Title: Homo sapiens UBQLN4 – Ubiquilin-4 (entries 1 to 290 of 581)

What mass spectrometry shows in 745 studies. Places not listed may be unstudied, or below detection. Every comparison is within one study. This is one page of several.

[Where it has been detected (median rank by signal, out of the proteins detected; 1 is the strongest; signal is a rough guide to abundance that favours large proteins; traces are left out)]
• OPM-2 cells: #380 of 8100 (1 study)
• NBL-S cells: #300 of 3900 (1 study)
• LP-1 cells: #500 of 8100 (1 study)
• NLF cells: #350 of 3600 (1 study)
• IMR-32 cells: #430 of 3200 (1 study)
• diffuse intrinsic pontine glioma cells: #390 of 2600 (1 study)
• SK-BR-3 cells: #680 of 5600 (3 studies, 220 to 1700)
• colon cancer cells: #800 of 6100 (1 study)
• CD4+ CAR-T cells: #770 of 5100 (1 study)
• lymphoma cell lines: #1100 of 9100 (1 study)
• OVCAR-3 cells: #970 of 7300 (3 studies, 200 to 2100)
• D283 Med cells: #1100 of 9600 (1 study)
• breast tumor: #840 of 4700 (4 studies, 660 to 4500)
• iPSC-derived dopaminergic neurons: #1100 of 8800 (1 study)
• NT2 cells: #980 of 6100 (2 studies, 720 to 1200)
• HMy2.C1R cells: #1100 of 7700 (1 study)
• T-ALL cells: #1100 of 7500 (1 study)
• cultured cancer cells: #1200 of 8300 (1 study)
• NCI-H929 cells: #1200 of 8500 (1 study)
• OCI-Ly1 cells: #1300 of 7900 (1 study)
• A375R cells: #1100 of 5600 (1 study)
• PANC-1 cells: #1200 of 7200 (4 studies, 1100 to 2400)
• H460 cells: #1000 of 4800 (2 studies)
• CD8+ CAR-T cells: #1200 of 6400 (1 study)
• Merkel cell carcinoma xenograft tumor (Homo sapiens with Mus musculus): #1500 of 11000 (1 study)
• SK-MEL-239 cells: #1000 of 4700 (1 study)
• Panc 10.05 cells: #1100 of 5500 (1 study)
• WM239A cells: #1300 of 7200 (1 study)
• neural stem cell spheroids: #780 of 2600 (1 study)
• patient-derived tumoroids: #1300 of 6600 (1 study)
• RD cells: #1400 of 7700 (2 studies, 1200 to 1600)
• iPSC-derived midbrain progenitor cells: #1300 of 6700 (1 study)
• SW1990 cells: #1300 of 7000 (1 study)
• COR-L24 cells: #1500 of 8500 (1 study)
• SCC13 cells: #1100 of 4400 (1 study)
• RPMI-8226 cells: #1300 of 6200 (2 studies, 580 to 2000)
• Huh-7 Lunet cells: #840 of 2700 (1 study)
• AML cells: #1200 of 5400 (2 studies, 950 to 1400)
• memory T cells: #1200 of 5500 (1 study)
• SW480 cells: #1500 of 7900 (5 studies, 1200 to 3500)
• NB1 cells: #1500 of 8300 (2 studies, 780 to 2300)
• mobilized peripheral blood CD34+ cells: #1500 of 8300 (1 study)
• skin organoid epidermis: #1400 of 7100 (1 study)
• umbilical vein endothelial cells: #1300 of 5900 (3 studies, 1200 to 1500)
• brainstem organoids: #930 of 3000 (1 study)
• JJN-3 cells: #1600 of 8400 (1 study)
• leukemic stem/progenitor cells: #1500 of 7800 (1 study)
• parietal cortex: #1000 of 3700 (1 study)
• BeWo b30 cells: #1100 of 4000 (1 study)
• differentiated SH-SY5Y cells: #630 of 1300 (1 study)
• SK-N-BE(2) cells: #1400 of 6600 (2 studies, 780 to 2100)
• HT-29 cells: #1500 of 7500 (5 studies, 940 to 3500)
• WaGa cells (Homo sapiens with Merkel cell polyomavirus): #1200 of 4200 (1 study)
• A549-ACE2 cells: #1300 of 5400 (2 studies, 1200 to 1400)
• BT-474 cells: #1400 of 6100 (3 studies, 970 to 1800)
• pluripotent stem cell-derived neurons: #1200 of 4100 (1 study)
• HPAC cells: #1400 of 6100 (1 study)
• A549-ACE2 cells (Homo sapiens with Severe acute respiratory syndrome coronavirus 2): #1300 of 5400 (2 studies, 1200 to 1400)
• occipital cortex: #1100 of 3800 (1 study)
• NALM-6 cells: #1700 of 8100 (1 study)
• UT-7 cells: #1400 of 5900 (1 study)
• cancer cell lines: #1600 of 6900 (2 studies, 1400 to 1700)
• RS4;11 cells: #1400 of 5800 (1 study)
• SIG-M5 cells: #1400 of 5800 (1 study)
• endometrium: #1200 of 4000 (1 study)
• mammary xenograft tumor (Homo sapiens with Mus musculus): #1700 of 8100 (1 study)
• frontal lobe: #1000 of 3000 (1 study)
• MOLM-13 cells: #1300 of 4800 (4 studies, 1000 to 1900)
• peripheral blood leukocytes: #1200 of 4100 (1 study)
• AsPC-1 cells: #1400 of 5300 (2 studies, 1300 to 1500)
• LS180 cells: #2000 of 11000 (1 study)
• SH-SY5Y cells: #1600 of 7100 (15 studies, middle half 1200 to 1900)
• EOL-1 cells: #1500 of 5900 (1 study)
• A549-ACE2 cells (Homo sapiens with Severe acute respiratory syndrome-related coronavirus): #1500 of 5700 (1 study)
• LOUCY cells: #1200 of 3600 (1 study)
• HEK293 Flp-In cells: #1800 of 8400 (1 study)
• HEK293 cells: #1500 of 6000 (42 studies, middle half 880 to 3000)
• LM3 cells: #1400 of 5300 (1 study)
• placenta: #1000 of 2500 (1 study)
• CCRF-CEM cells: #1200 of 3600 (1 study)
• brain organoids (Homo sapiens with Oropouche virus): #1500 of 5200 (1 study)
• NCI-H2030 cells: #1500 of 5600 (2 studies, 1100 to 2000)
• H441 cells: #1800 of 7700 (2 studies, 490 to 3100)
• iPSC-derived neural stem cells: #790 of 1500 (1 study)
• kidney organoids: #1200 of 3500 (1 study)
• KYSE-270 cells: #1900 of 8300 (1 study)
• OCI-AML5 cells: #1600 of 5900 (1 study)
• lentoid bodies: #1900 of 8700 (1 study)
• iPSC-derived neural stem cells (Homo sapiens with Dengue virus): #810 of 1500 (1 study)
• HPB-ALL cells: #1200 of 3200 (1 study)
• MV4-11 cells: #1700 of 6300 (6 studies, 1000 to 2400)
• MDA-MB-468 cells: #1700 of 6200 (4 studies, 1500 to 1800)
• PL-21 cells: #1600 of 5700 (1 study)
• K562 cells: #1700 of 6000 (20 studies, middle half 1100 to 2100)
• ALL-SIL cells: #1200 of 3300 (1 study)
• PeTa cells: #1300 of 3700 (1 study)
• medulloblastoma: #1900 of 7700 (2 studies, 1400 to 2300)
• SET-2 cells: #1700 of 5900 (1 study)
• RCC4 cells: #1700 of 6300 (1 study)
• H1975 cells: #1200 of 3000 (1 study)
• differentiated neural progenitor cells: #1700 of 5900 (1 study)
• PEER cells: #1300 of 3400 (1 study)
• C-33 A cells: #810 of 1400 (1 study)
• organotypic epidermis: #1800 of 6700 (1 study)
• melanoma cells: #1700 of 6100 (2 studies, 1100 to 2300)
• NT2-D1 cells: #1500 of 4800 (1 study)
• MCF10A cells: #1800 of 6300 (7 studies, 890 to 4300)
• CD34+ hematopoietic stem/progenitor cells: #1800 of 7000 (1 study)
• KARPAS-45 cells: #1300 of 3400 (1 study)
• SU-DIPGXIII cells: #1100 of 2600 (1 study)
• temporal lobe: #1400 of 3800 (1 study)
• skin fibroblasts: #1800 of 6500 (2 studies, 1300 to 2300)
• MCF-7 cells: #1500 of 4600 (27 studies, middle half 930 to 2300)
• HL-60 cells: #1700 of 5500 (4 studies, 860 to 2400)
• HEK293T cells: #1700 of 5500 (38 studies, middle half 1400 to 2200)
• peripheral blood AML blasts: #1700 of 5500 (1 study)
• OE33 cells: #1500 of 4600 (2 studies, 1400 to 1700)
• naive T cells: #1700 of 5400 (1 study)
• bone marrow plasma cells: #1800 of 5900 (1 study)
• U-87 MG cells: #2000 of 7400 (3 studies, 1600 to 4000)
• neural stem cells: #2100 of 8400 (2 studies, 1900 to 2300)
• AMO-1 cells: #1400 of 3900 (2 studies, 1300 to 1600)
• MM6 cells: #1800 of 5900 (1 study)
• colorectal cancer organoid cells: #1600 of 4700 (2 studies, 500 to 2700)
• iPSC-derived neural stem cells (Homo sapiens with Zika virus): #900 of 1500 (1 study)
• HaCaT cells: #1800 of 5800 (5 studies, 710 to 3700)
• H1944 cells: #1200 of 2700 (1 study)
• HSB-2 cells: #1400 of 3300 (1 study)
• HEL92.1.7 cells: #1800 of 5800 (1 study)
• SiHa cells: #890 of 1400 (1 study)
• carotid artery: #1100 of 2200 (1 study)
• Mono-Mac-6 cells: #1800 of 6000 (1 study)
• BE(2)-C cells: #1800 of 5400 (2 studies, 960 to 2500)
• Expi293F cells: #1400 of 3400 (1 study)
• jejunal enteroids: #2000 of 6700 (1 study)
• hTERT RPE-1 cells: #2000 of 7100 (3 studies, 1200 to 2400)
• A2780 cells: #1900 of 6100 (4 studies, 590 to 2700)
• iPSC-derived cardiac cells: #2000 of 6800 (1 study)
• P12-ICHIKAWA cells: #1400 of 3300 (1 study)
• 1321N1 cells: #2500 of 11000 (1 study)
• SK-N-BE(2)-C cells: #1700 of 4700 (1 study)
• QH cells: #1400 of 3500 (1 study)
• 786-O cells: #980 of 1600 (1 study)
• Hep3B2.1-7 cells: #2000 of 6600 (1 study)
• SUP-T1 cells: #1300 of 2700 (2 studies, 1100 to 1400)
• anus: #1200 of 2600 (1 study)
• SKM-1 cells: #1900 of 6000 (1 study)
• midbrain organoids: #1200 of 2500 (1 study)
• MOLT-16 cells: #1400 of 3400 (1 study)
• embryonic stem cells: #2100 of 7100 (6 studies, 740 to 3200)
• teratoma: #1500 of 3400 (1 study)
• SaOS-2 cells: #1800 of 5400 (2 studies, 1600 to 2100)
• iPS cells: #1600 of 4300 (3 studies, 1400 to 1700)
• cultured breast cell line: #2100 of 6900 (1 study)
• granulosa cells: #1800 of 5200 (2 studies, 660 to 2900)
• Huh7 xenograft tumor (Homo sapiens with Mus musculus): #1700 of 4400 (1 study)
• MCF7 and T47D cells: #2200 of 7400 (1 study)
• HAP1 cells: #2100 of 7000 (8 studies, middle half 1300 to 3100)
• PLB-985 cells: #1900 of 5900 (1 study)
• RH36 cells: #1600 of 4300 (1 study)
• TT cells: #2300 of 8100 (1 study)
• DLD-1 cells: #2400 of 8900 (3 studies, 1500 to 2600)
• medulloblastoma tumor: #2300 of 8300 (1 study)
• MIA PaCa-2 cells: #1800 of 5200 (10 studies, middle half 1400 to 2100)
• NCI-H23 cells: #1900 of 5400 (2 studies, 700 to 3100)
• Flp-In 293 cells: #2200 of 7700 (1 study)
• OCI-AML3 cells: #1700 of 4300 (3 studies, 790 to 2200)
• THP-1 cells: #2000 of 5900 (11 studies, middle half 1700 to 2400)
• MEG-01 cells: #2200 of 7300 (2 studies, 2000 to 2500)
• HUVEC: #2400 of 8500 (3 studies, 1600 to 3400)
• OV81.2 cells: #2200 of 7200 (1 study)
• iPSC-derived neural cells: #2400 of 8300 (1 study)
• 22Rv1 cells: #2000 of 5600 (6 studies, 1200 to 2600)
• skeletal muscle fibers: #1200 of 2200 (1 study)
• KG-1a cells: #2000 of 6000 (1 study)
• MD55A3 cells: #2300 of 7700 (1 study)
• GAMG cells: #2300 of 7400 (1 study)
• iPSC-derived myoblasts: #2000 of 5700 (1 study)
• NB4 cells: #1900 of 4900 (2 studies, 1800 to 2000)
• SK-OV-3 cells: #1400 of 2900 (3 studies, 310 to 2000)
• cerebral organoids: #2000 of 5400 (9 studies, middle half 1400 to 2400)
• ME-1 cells: #2000 of 5800 (1 study)
• MM.1S cells: #2100 of 5900 (7 studies, 450 to 3100)
• KG-1 cells: #2100 of 6000 (1 study)
• THP-1 macrophages: #2000 of 5500 (6 studies, 1300 to 4500)
• synovial fibroblasts: #1300 of 2200 (1 study)
• motor cortex: #1500 of 3000 (1 study)
• A549 cells (Homo sapiens with Influenza A virus): #2500 of 8600 (3 studies, 1100 to 2800)
• SD-1 cells: #2100 of 5700 (1 study)
• mesenchymal stem cells: #2300 of 6900 (2 studies, 1900 to 2600)
• lung adenocarcinoma cells: #2300 of 7100 (2 studies, 2000 to 2600)
• T47D cells: #1900 of 4700 (6 studies, 810 to 2500)
• intestinal epithelial cell monolayers: #2000 of 5500 (1 study)
• telencephalic organoids: #2100 of 5900 (1 study)
• SW620 cells: #2200 of 6500 (3 studies, 1300 to 2600)
• iPSC-derived astrocytes: #2200 of 6100 (2 studies, 2100 to 2200)
• CD4+ T cells: #2500 of 7700 (2 studies, 1700 to 3200)
• A549 cells (Homo sapiens with Simian adenovirus Y25 with Severe acute respiratory syndrome coronavirus 2): #2200 of 6400 (1 study)
• colorectal tumor: #2200 of 6100 (3 studies, 1500 to 5800)
• T-REx-293 cells: #2400 of 7100 (2 studies, 2000 to 2700)
• ML-2 cells: #2200 of 5800 (1 study)
• adrenal gland: #1700 of 3600 (1 study)
• dermal microvascular endothelial cells: #2300 of 6700 (2 studies, 1400 to 3300)
• BT40 cells: #1900 of 4600 (1 study)
• MDA-MB-231-LM2 cells: #2100 of 5600 (1 study)
• MOLT-4 cells: #2200 of 6100 (1 study)
• HEK293T cells (Homo sapiens with Severe acute respiratory syndrome coronavirus 2): #2100 of 5200 (1 study)
• A549 cells: #2400 of 6700 (22 studies, middle half 1400 to 3600)
• neural progenitor cells: #2500 of 7300 (3 studies, 1800 to 2500)
• Huh7 cells (Homo sapiens with Dengue virus): #1200 of 1800 (1 study)
• HepG2 cells: #2400 of 7000 (16 studies, middle half 1900 to 3200)
• RERF-LC-KJ cells: #1700 of 3300 (1 study)
• SNU-C5 cells (Homo sapiens with Escherichia coli): #2800 of 9100 (1 study)
• HEK293A cells: #1900 of 4400 (1 study)
• Huh7 cells (Homo sapiens with Severe acute respiratory syndrome coronavirus 2): #2500 of 7600 (1 study)
• JeKo-1 cells: #2200 of 5500 (1 study)
• PC-3 cells: #2400 of 6400 (9 studies, middle half 2000 to 2700)
• OCI-AML2 cells: #2000 of 4400 (2 studies, 1900 to 2000)
• naive pluripotent stem cells: #1900 of 4300 (1 study)
• pancreatic cancer cells: #2500 of 7000 (2 studies, 2000 to 3000)
• cortical organoids: #2100 of 4900 (4 studies, 1500 to 3000)
• glioma stem cells: #2700 of 8500 (2 studies, 1100 to 4400)
• induced regulatory T cells: #1800 of 3500 (1 study)
• 1BR3-hTERT cells: #2600 of 7400 (1 study)
• 293T cells: #2200 of 5400 (2 studies, 1700 to 2600)
• BT-20 cells: #2300 of 6000 (2 studies, 2200 to 2400)
• SUM159PT cells: #2200 of 5600 (4 studies, 1900 to 3700)
• VL-17A cells: #2400 of 6100 (1 study)
• SNU-C5 cells: #2700 of 8000 (1 study)
• embryoid bodies: #2600 of 7200 (1 study)
• QBI-293 cells: #2500 of 7000 (1 study)
• 293T cells (Homo sapiens with Severe acute respiratory syndrome coronavirus 2): #2600 of 7600 (1 study)
• SK-N-BE(2) cells (Homo sapiens with Human alphaherpesvirus 3): #2300 of 5600 (1 study)
• EA.hy926 cells: #2700 of 7900 (2 studies, 1900 to 3500)
• liver sinusoidal endothelial cells: #2500 of 6800 (1 study)
• craniopharyngioma: #2200 of 5300 (1 study)
• neurons: #2300 of 5800 (1 study)
• iPSC-derived cardiomyocytes: #2500 of 6400 (4 studies, 2100 to 3900)
• bile duct: #2100 of 4600 (1 study)
• H1299 cells: #2600 of 7300 (3 studies, 2600 to 3200)
• HCT116 cells: #2400 of 5700 (24 studies, middle half 1800 to 3000)
• HCCLM3 cells: #2400 of 5800 (1 study)
• iPSC-derived astrocytes (Homo sapiens with JC polyomavirus): #2700 of 7600 (1 study)
• melanoma tumor: #1600 of 2700 (1 study)
• neuroblastoma cells: #1600 of 2700 (2 studies, 650 to 2600)
• EGI-1 cells: #2400 of 5800 (1 study)
• activated CD4+ T cells: #1800 of 3400 (1 study)
• Ewing sarcoma xenograft tumors (Homo sapiens with Mus musculus): #2300 of 5600 (1 study)
• U2OS cells: #2400 of 5900 (16 studies, middle half 1700 to 2800)
• 1411H cells: #1400 of 2100 (1 study)
• SeAx cells: #1900 of 3500 (1 study)
• colon mucosa: #1700 of 3000 (1 study)
• BT-549 cells: #2700 of 7200 (2 studies, 2600 to 2700)
• SK-N-SH cells: #1800 of 3300 (1 study)
• Ewing sarcoma cells: #2700 of 7300 (1 study)
• cerebellum: #2000 of 3900 (1 study)
• Kasumi-1 cells: #2300 of 5200 (2 studies, 1800 to 2800)
• germinal vesicle oocytes: #2500 of 6000 (1 study)
• iPSC-derived podocytes: #1900 of 3400 (1 study)
• TIG-3 cells: #2600 of 6700 (1 study)
• enteroids: #2500 of 6300 (1 study)
• OV231 cells: #2700 of 7200 (1 study)
• OE19 cells: #1800 of 3200 (1 study)
• KCNR cells: #3000 of 8700 (1 study)
• A375 cells: #2500 of 5900 (10 studies, middle half 1500 to 3000)
• double-positive cells: #2400 of 5800 (1 study)
• MAST109 cells: #3000 of 8700 (1 study)
• ovarian clear cell carcinoma cells: #2500 of 6100 (1 study)
• HFFF2 cells (Homo sapiens with Human betaherpesvirus 5): #2700 of 6800 (1 study)
• Caki-1 cells: #1700 of 2800 (2 studies, 1100 to 2300)
• DU145 cells: #2500 of 6200 (2 studies, 1500 to 3600)
• iPSC-derived neuronal cells: #2800 of 7600 (1 study)
• HSMM-C3 cells: #2100 of 4100 (1 study)
• retinal pigment epithelium: #2800 of 7100 (1 study)
• HMEC-1 cells: #1900 of 3300 (1 study)
• CD8+ T cells: #1800 of 2900 (1 study)
• HGEK-16 gingival keratinocytes (Homo sapiens with Aggregatibacter aphrophilus): #1900 of 3300 (1 study)
• pancreatic stellate cells: #2100 of 4200 (1 study)
• AGS cells: #2400 of 5300 (3 studies, 1300 to 3000)
• Mast97 cells: #3100 of 8700 (1 study)
• MelJuSo cells: #2300 of 5000 (2 studies, 1300 to 3400)
• SEM cells: #3000 of 8100 (1 study)
• SK-N-SH cells (Homo sapiens with West Nile virus): #1900 of 3200 (1 study)
• T2 cells: #2300 of 4700 (1 study)
• MEL202 R625G-DEG cells: #3000 of 7900 (1 study)
• cardiac organoids: #2400 of 5100 (2 studies, 2300 to 2500)
• MDA-MB-231 cells: #2600 of 6200 (15 studies, middle half 2100 to 3300)
• HFF-1 cells: #2800 of 7200 (2 studies, 2000 to 3700)
• NIH:OVCAR-3 cells: #2400 of 4900 (1 study)
• HGEK-16 gingival keratinocytes (Homo sapiens with Aggregatibacter aphrophilus with Aggregatibacter actinomycetemcomitans): #1900 of 3300 (1 study)